## TMEM40 (Transmembrane protein 40), Homo sapiens

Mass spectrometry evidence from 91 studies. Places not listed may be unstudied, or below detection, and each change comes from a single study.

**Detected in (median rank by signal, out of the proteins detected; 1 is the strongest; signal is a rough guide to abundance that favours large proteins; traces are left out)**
platelets  rank 490 of 3100 (7 studies, 280 to 1500)
keratinocytes  rank 620 of 4000 (3 studies, 400 to 1500)
stratum corneum  rank 580 of 3500 (1 study)
limbal epithelial stem cells  rank 680 of 4100 (1 study)
blood platelets  rank 650 of 2600 (4 studies, 200 to 2200)
bronchial epithelial cells (Homo sapiens with Severe acute respiratory syndrome-related coronavirus)  rank 960 of 5400 (1 study)
bronchial epithelial cells  rank 960 of 5500 (1 study)
epidermis  rank 500 of 1400 (2 studies, 420 to 580)
bronchial epithelial cells (Homo sapiens with Severe acute respiratory syndrome coronavirus 2)  rank 990 of 5400 (1 study)
vagina (microbial community with Homo sapiens)  rank 310 of 520 (1 study)
HBEC3-KT cells  rank 940 of 4600 (1 study)
sputum  rank 620 of 1800 (1 study)
SCC61 cells  rank 880 of 3300 (1 study)
occipital artery  rank 1000 of 4200 (1 study)
SQ20B cells  rank 910 of 3200 (1 study)
skin organoid epidermis  rank 1400 of 7100 (1 study)
esophageal epithelium  rank 810 of 2500 (1 study)
saliva  rank 660 of 1200 (1 study)
skin  rank 1400 of 5200 (3 studies, 140 to 3500)
uterine fluid  rank 990 of 2400 (1 study)
JSQ-3 cells  rank 1100 of 3300 (1 study)
epidermal keratinocytes  rank 970 of 2100 (2 studies, 560 to 1400)
blood  rank 1300 of 3400 (1 study)
esophagus  rank 1100 of 2100 (3 studies, 660 to 3300)
intermediate monocytes  rank 1600 of 4100 (1 study)
N/TERT-1 keratinocytes  rank 2200 of 6900 (1 study)
placenta barrier model  rank 2400 of 7000 (1 study)
placental villi (Homo sapiens with Zika virus)  rank 1700 of 3200 (1 study)
placental villi  rank 1800 of 3200 (1 study)
organotypic epidermis  rank 2700 of 6700 (1 study)
trophoblast stem cells  rank 2300 of 5200 (2 studies, 1000 to 3700)
HUVEC-CS cells  rank 2500 of 5900 (1 study)
urothelial tumor cells  rank 2100 of 3700 (1 study)
peripheral blood mononuclear cells  rank 2700 of 6300 (3 studies, 320 to 2800)
BT-20 cells  rank 3100 of 8100 (1 study)
CuFi-5 cells  rank 2200 of 3700 (1 study)
HMC3 cells  rank 3300 of 8100 (2 studies, 2900 to 3700)
H226 cells  rank 2100 of 3100 (1 study)
HGEK-16 gingival keratinocytes (Homo sapiens with Aggregatibacter actinomycetemcomitans)  rank 2200 of 3300 (1 study)
urothelial tumoroids  rank 2400 of 3800 (1 study)
temporal artery  rank 2700 of 4200 (1 study)
iPSC-derived cardiomyocytes  rank 3300 of 6000 (1 study)
glioma stem cells  rank 3600 of 7000 (1 study)
lung tumor  rank 3500 of 6600 (2 studies, 2500 to 4500)
urothelial cells  rank 3800 of 7500 (1 study)
N/TERT keratinocytes  rank 3000 of 4700 (1 study)
tonsil  rank 3200 of 5000 (1 study)
MCF7 cells  rank 4300 of 8900 (1 study)
urothelial cells (Homo sapiens with BK polyomavirus)  rank 4000 of 7500 (1 study)
head and neck squamous cell carcinoma tumor  rank 5000 of 9200 (1 study)
MCF10A cells  rank 4500 of 7400 (3 studies, 3200 to 5800)
HCT116 cells  rank 4900 of 7400 (1 study)
NCI-H1568 cells  rank 4900 of 7200 (1 study)
HaCaT cells  rank 5600 of 9000 (2 studies, 5100 to 6100)

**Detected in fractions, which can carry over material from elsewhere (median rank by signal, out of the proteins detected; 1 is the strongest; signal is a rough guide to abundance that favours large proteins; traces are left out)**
blood plasma, extracellular vesicles  rank 350 of 2700 (2 studies, 270 to 440)
N/TERT keratinocytes, cell surface  rank 790 of 2800 (1 study)

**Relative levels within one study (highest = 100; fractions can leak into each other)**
HCC1937 cells 100, HCC1954 cells 73, SK-BR-3 cells 55, HCC1187 cells 42, down to MCF7 cells 25
BT-20 cells 100, HCC1143 cells 25, T47D cells 18, HCC1419 cells 18, down to MCF7 cells 10
SUM185PE cells 100, HCC1937 cells 71, HCC2157 cells 59, MDA-MB-468 cells 56, down to MDA-MB-231 cells 34
CAL-33 cells 100

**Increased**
toxic epidermal necrolysis vs healthy skin, in pan-cytokeratin-positive keratinocytes laser-microdissected from FFPE skin biopsies of people: 3.7x (n=5)
auxin-induced UPF1 depletion (24 h) vs DMSO, in human HCT116 cells with auxin-inducible degron-tagged UPF1: 2.2x (n=4)
hypoxia (1% O2, 1 week) vs normoxia (21% O2), in human HEK293 wild-type cells: 5.6x (n=3)
narciclasine (24 h) vs DMSO, in human HMC3 microglial cells: 2.8x (n=3)
day 17 of differentiation vs day 0, in human induced pluripotent stem cells differentiated into keratinocytes in culture: quantified only in Day 17 (n=5)
passage 0 vs day 17 of differentiation, in human induced pluripotent stem cells differentiated into keratinocytes in culture: 1.9x (n=5)
squamous cell carcinoma vs adenocarcinoma, in early-stage non-small cell lung cancer tumours: 2.3x (n=32)
WEHI-092 (10 µM, 24 h) vs DMSO, in human MiaPaCa-2 pancreatic cancer cells: 1.5x (n=5)
cisplatin-induced drug-resistant cells vs parental, in single human PC3 prostate cancer cells: 1.8x (n=72)
10-fold excess cysteine vs complete medium (24 h), in human SKBR3 cells: 2.1x (n=3)
reconditioning with whole blood vs decellularized, in tissue-engineered human veins: 2.5x (n=15)

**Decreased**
22Rv1 prostate cancer cells vs benign RWPE-1 cells, both in MEM, in human 22Rv1 prostate cancer cells vs human RWPE-1 benign prostate epithelial cells: quantified only in RWPE-1 MEM (n=3)
gefitinib (48 h) vs untreated, both with control siRNA, in human A431 epidermoid carcinoma cells: 1.4x (n=3)
7 days storage vs immediate processing, citrate tube, in large extracellular vesicles isolated from blood plasma of healthy adults: 13x (n=3)
erdafitinib-resistant vs parental, in human JMSU1 bladder cancer cells: 2.8x (n=3)
LNCaP prostate cancer cells vs benign RWPE-1 cells, both in MEM, in human LNCaP prostate cancer cells vs human RWPE-1 benign prostate epithelial cells: quantified only in RWPE-1 MEM (n=3)
IFN-γ (24 h) vs no IFN-γ, both with PTP4A1 siRNA, in human NCI-H1944 lung adenocarcinoma cells: 1.3x (n=3)
PC3 prostate cancer cells vs benign RWPE-1 cells, both in MEM, in human PC3 prostate cancer cells vs human RWPE-1 benign prostate epithelial cells: quantified only in RWPE-1 MEM (n=3)

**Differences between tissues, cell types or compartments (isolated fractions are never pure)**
cultured fibroblasts vs cultured keratinocytes, in Homo sapiens: quantified only in keratinocytes (n=5)

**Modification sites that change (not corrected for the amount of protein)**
S137 phosphorylation (Q8WWA1): CRP-XL (10 µg/ml, 5 min) vs resting, in washed blood platelets from healthy adult volunteers: 1.4x lower (n=5)
S137 phosphorylation (Q8WWA1): erdafitinib-resistant vs parental, in human JMSU1 bladder cancer cells: 5.3x lower (n=3)
S137 phosphorylation (Q8WWA1): long-term estrogen-deprived (LTED) vs parental, both serum-starved and unstimulated, in human MCF7 breast cancer cells: 3.3x higher (n=3)
S137 phosphorylation (Q8WWA1): tamoxifen-resistant (TAMR) vs parental, both serum-starved and unstimulated, in human MCF7 breast cancer cells: 4x lower (n=3)
S137 phosphorylation (Q8WWA1): DYRK1A(WT)-SFB overexpression vs parental, in human RPE-1 retinal pigment epithelial cells: 2.6x higher (n=4)
S137 phosphorylation (Q8WWA1): kinase-dead DYRK1A(K188R)-SFB vs wild-type DYRK1A-SFB overexpression, in human RPE-1 retinal pigment epithelial cells: 2.1x lower (n=4)
S137 phosphorylation (Q8WWA1): MRTX1257 (24 h) vs DMSO, in human SW837 colorectal cancer cells: 1.4x higher (n=4)
Y45 phosphotyrosine (Q8WWA1): CRP-XL (10 µg/ml, 5 min) vs resting, in washed blood platelets from healthy adult volunteers: 2.8x higher (n=5)